# Cytochrome c isoform 2 (CYC7) in Saccharomyces cerevisiae [P00045]

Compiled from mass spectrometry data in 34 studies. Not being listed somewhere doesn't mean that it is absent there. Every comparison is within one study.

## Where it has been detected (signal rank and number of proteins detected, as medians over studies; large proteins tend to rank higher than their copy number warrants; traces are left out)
- cultured cells | #1500 of 3400 (29 studies, middle half 750 to 1800)

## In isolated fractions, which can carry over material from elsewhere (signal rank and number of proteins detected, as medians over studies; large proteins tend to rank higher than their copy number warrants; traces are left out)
- cultured cells, mitochondria | #300 of 3500 (2 studies, 170 to 430)

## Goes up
- wild-type Saccharomyces cerevisiae cells grown in SCD medium | tunicamycin (4 h) vs untreated, in rpn4 deletion cells | 2.3x (n=4)
- Saccharomyces cerevisiae chemostat cultures at dilution rate 0.2 per hour | nitrogen limitation (C/N 50) vs carbon limitation | 1.6x (n=2)
- Saccharomyces cerevisiae cells | 42 °C for 60 min vs 25 °C, wild type | quantified only in WT soluble 42C (n=3)
- Saccharomyces cerevisiae BY4741 cells | 2 h glycerol at 37°C vs glucose, wild type | 6.2x (n=4)
- haploid Saccharomyces cerevisiae cells grown in SCD medium | glucose starvation in SC medium for 20 h vs exponential growth in glucose medium | 1.7x (n=4)
- haploid Saccharomyces cerevisiae cells grown in SCD medium | prior heat shock vs no heat shock, 1 h glucose starvation | 6.5x (n=4)
- haploid Saccharomyces cerevisiae cells grown in SCD medium | prior heat shock vs no heat shock, 20 h glucose starvation | 3.6x (n=4)
- haploid Saccharomyces cerevisiae cells grown in SCD medium | prior heat shock vs no heat shock, 1 h glucose starvation with antimycin A | 3.8x (n=4)
- haploid Saccharomyces cerevisiae cells grown in SCD medium | prior heat shock vs no heat shock, 20 h glucose starvation with antimycin A | 4.1x (n=4)
- mitochondria isolated from Saccharomyces cerevisiae YPH499 cells | 37 °C vs 23 °C in wild type | 1.9x (n=4)

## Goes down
- Saccharomyces cerevisiae cells | Hsf1 depletion with Msn2/Msn4 deletion vs wild type, at 37 °C for 60 min | quantified only in WT pellet 37C (n=3)
- Saccharomyces cerevisiae cells | Hsf1 depletion with Msn2/Msn4 deletion vs wild type, at 42 °C for 60 min | 20x (n=3)
- Saccharomyces cerevisiae anchor-away strain cells | Hsf1 depletion with Msn2/Msn4 deletion vs control strain, at 37 °C for 30 min | quantified only in Control 37C (n=3)
- Saccharomyces cerevisiae cells | 2 h recovery vs YPE growth, wild type | 2x (n=3)
- Saccharomyces cerevisiae cells grown on synthetic minimal glucose medium for 24 h | PMR1 deletion vs wild type | 1.7x (n=3)
- haploid Saccharomyces cerevisiae cells grown in SCD medium | antimycin A vs no antimycin A, 20 h glucose starvation | 2.6x (n=4)